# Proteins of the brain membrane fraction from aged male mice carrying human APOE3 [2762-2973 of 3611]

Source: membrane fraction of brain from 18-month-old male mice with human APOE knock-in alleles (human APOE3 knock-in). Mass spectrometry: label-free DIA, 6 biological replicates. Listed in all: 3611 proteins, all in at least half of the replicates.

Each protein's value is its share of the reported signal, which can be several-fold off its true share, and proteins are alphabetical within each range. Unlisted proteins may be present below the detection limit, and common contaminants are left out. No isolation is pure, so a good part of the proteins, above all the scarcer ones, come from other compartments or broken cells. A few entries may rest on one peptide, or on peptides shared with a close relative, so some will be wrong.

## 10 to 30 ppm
Symbol	Known location
Abce1	cytoplasm and mitochondrion
Abtb3	membrane
Acbd3	Golgi and mitochondrion
Acsl4	mitochondrion and peroxisome
Actn3	
Adcy1	membrane and cell membrane
Adcy2	membrane and cell membrane
Adk	nucleus and cytoplasm
Adprh	
Adprs	nucleus and cytoplasm
Adsl	
Agfg1	nucleus and cytoplasmic vesicle
Aida	
Anp32b	nucleus
Ap3s1	Golgi and cytoplasmic vesicle membrane
Apba1	cytoplasm and perinuclear region
Arxes1	endoplasmic reticulum
Asl	
Atp5mc3	mitochondrion
Bag4	cytoplasm
Bmpr2	cell membrane
Btf3l4	
Camkk1	cytoplasm and nucleus
Camsap2	cytoplasm and cytoskeleton
Carhsp1	cytoplasm and p-body
Cbln1	secreted and postsynaptic cell membrane
Ccdc47	endoplasmic reticulum and rough endoplasmic reticulum membrane
Ccdc51	mitochondrion
Cdc42bpa	cytoplasm and cell projection
Chil3	secreted and rough endoplasmic reticulum lumen
Chtop	nucleus and nucleolus
Cldn10	cell junction and tight junction
Clec2l	membrane
Cmpk2	mitochondrion
Col12a1	secreted and extracellular space
Copg1	cytoplasm and cytosol
Copz1	cytoplasm and Golgi
Cox7a2l	mitochondrion
Cr1l	membrane
Crkl	
Crtc1	cytoplasm and nucleus
Csnk1e	cytoplasm and nucleus
Cspg4	cell membrane and apical cell membrane
Cul1	
Cyp2d11	endoplasmic reticulum and microsome membrane
Dctn3	cytoplasm and cytoskeleton
Ddrgk1	endoplasmic reticulum
Ddx19a	cytoplasm and nucleus
Dennd1a	cytoplasmic vesicle and clathrin-coated vesicle membrane
Dock1	cytoplasm and membrane
Dpy30	nucleus and Golgi
Edc4	cytoplasm and p-body
Ehd2	cell membrane and membrane
Eif6	cytoplasm and nucleus
Elavl2	
Enah	cytoplasm and cytoskeleton
Ero1a	endoplasmic reticulum and Golgi
Exd2	mitochondrion and nucleus
Extl2	endoplasmic reticulum
Fbll1	nucleus and nucleolus
Frmd8	cytoplasm and cytosol
Fsd1l	
Fxn	mitochondrion and cytoplasm
Fxr1	cytoplasm and cytoplasmic ribonucleoprotein granule
Gatad2b	nucleus and chromosome
Gfer	mitochondrion
Gjc3	cell membrane and cell junction
Gltp	cytoplasm
Gmpr2	
Gna14	
Gorasp2	Golgi and endoplasmic reticulum
Gpc4	cell membrane and secreted
Gprin3	
Gpt	cytoplasm
Grid1	postsynaptic cell membrane
Grik2	cell membrane and postsynaptic cell membrane
Habp4	nucleus and cytoplasm
Hspa12b	
Htt	cytoplasm and nucleus
Idi1	peroxisome
Inpp1	
Inpp5j	cytoplasm
Ipo9	cytoplasm and nucleus
Islr2	cell membrane
Isyna1	cytoplasm
Itpa	cytoplasm
Kazn	cell junction and nucleus
Kcmf1	cytoplasm and late endosome
Kcnd3	cell membrane and sarcolemma
Kif3b	cytoplasm and cytoskeleton
Kpna1	cytoplasm and nucleus
Kpna4	cytoplasm and nucleus
Lamp5	cytoplasmic vesicle membrane and cell membrane
Lmtk3	membrane and cell projection
Lsm4	nucleus
Luc7l3	nucleus
Map4k4	cytoplasm
Map7	cytoplasm and perinuclear region
Mast1	cell membrane and cytoplasm
Mcat	mitochondrion
Mfsd6	membrane
Mrpl46	mitochondrion
Mrps26	mitochondrion
Mrps27	cytoplasm and mitochondrion
Mrps5	mitochondrion
Mrtfa	cytoplasm and nucleus
Msra	mitochondrion and cytoplasm
Naga	lysosome
Nmral1	cytoplasm and perinuclear region
Nt5m	mitochondrion
Ntng2	cell membrane
Nudt2	
Nup133	nucleus and nuclear pore complex
Nup155	nucleus and nuclear pore complex
Oga	cytoplasm and nucleus
Osbpl10	cytoplasm and cytoskeleton
Ostc	endoplasmic reticulum and membrane
Pacs2	endoplasmic reticulum and mitochondrion
Pak2	cytoplasm and nucleus
Pak3	cytoplasm
Paqr4	Golgi
Parva	cell junction and focal adhesion
Pcsk1n	secreted and Golgi
Pdzd8	endoplasmic reticulum
Pigu	endoplasmic reticulum
Pip4p1	late endosome membrane and lysosome
Pip4p2	late endosome membrane and lysosome
Plpp6	endoplasmic reticulum and nucleus
Plscr3	mitochondrion and nucleus
Pnpla6	endoplasmic reticulum
Pomgnt2	endoplasmic reticulum
Prkcd	cytoplasm and perinuclear region
Prkcq	cytoplasm and cell membrane
Prrc2a	cytoplasm and nucleus
Psmb3	cytoplasm and nucleus
Ptprg	membrane
Q9CPS8	cell membrane
Qars1	cytoplasm and cytosol
Qki	cytoplasm and nucleus
Rab30	membrane and Golgi
Rab44	cell membrane
Rell2	cell membrane
Ric8a	cytoplasm and cell cortex
Rims4	synapse
Romo1	mitochondrion
Rraga	cytoplasm and nucleus
Rragc	cytoplasm and nucleus
Rras2	cell membrane and Golgi
Sacs	cytoplasm
Sars2	mitochondrion
Sart1	nucleus
Scfd2	
Scn1a	cell membrane
Scyl1	cytoplasm and cytoskeleton
Sec31a	cytoplasm and cytoplasmic vesicle
Sel1l	endoplasmic reticulum
Sema4a	cell membrane
Serpina1a	secreted
Serpinb6	cytoplasm
Serpine2	secreted and extracellular space
Sez6l	cell membrane and endoplasmic reticulum
Sf3b4	nucleus
Sfxn2	mitochondrion
Shroom2	apical cell membrane and cell junction
Sirt3	mitochondrion and cytoplasm
Sirt5	mitochondrion and cytoplasm
Slc18a2	cytoplasmic vesicle and secretory vesicle
Slc22a23	membrane
Slc25a24	mitochondrion
Slc25a33	mitochondrion
Slc25a35	mitochondrion
Slc25a44	mitochondrion
Slc27a2	endoplasmic reticulum and peroxisome
Smarca5	nucleus and chromosome
Smc3	nucleus and chromosome
Snrpc	nucleus
Son	nucleus
Sorl1	Golgi and endosome membrane
Sos1	
Spata2l	
Sumo3	cytoplasm and nucleus
Supt16h	nucleus and chromosome
Supv3l1	nucleus and mitochondrion
Tbc1d17	cytoplasmic vesicle and autophagosome
Tcea1	nucleus
Tcp11l1	
Tenm2	cell membrane and presynaptic cell membrane
Tgm2	cytoplasm and cytosol
Th	cytoplasm and perinuclear region
Tktl1	cytoplasm
Tmcc2	endoplasmic reticulum
Tmem167a	Golgi
Tor1aip1	nucleus
Trappc10	Golgi
Trappc11	Golgi
Trappc6b	Golgi and endoplasmic reticulum
Trpm1	cell membrane and endoplasmic reticulum
Tsg101	cytoplasm and early endosome membrane
Txn2	mitochondrion
Ubac2	endoplasmic reticulum
Ubxn4	endoplasmic reticulum and nucleus
Vamp4	Golgi
Vps33a	cytoplasmic vesicle and late endosome membrane
Vps35l	membrane and endosome
Vwa1	secreted and extracellular space
Washc4	early endosome
Washc5	cytoplasm and cytosol
Wipf3	cytoplasm
Xkr7	cell membrane
Yars2	mitochondrion
Yes1	cell membrane and cytoplasm
Znf326	nucleus